== Sus scrofa NOC4L (Nucleolar complex associated 4 homolog) ==

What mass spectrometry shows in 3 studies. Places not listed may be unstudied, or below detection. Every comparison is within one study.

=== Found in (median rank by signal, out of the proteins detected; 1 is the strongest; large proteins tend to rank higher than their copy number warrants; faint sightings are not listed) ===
  pancreatic ductal organoids	rank 3400 of 8300 (1 study)
  anterior pituitary cells	rank 3200 of 6400 (1 study)
  pancreas	rank 3600 of 6000 (1 study)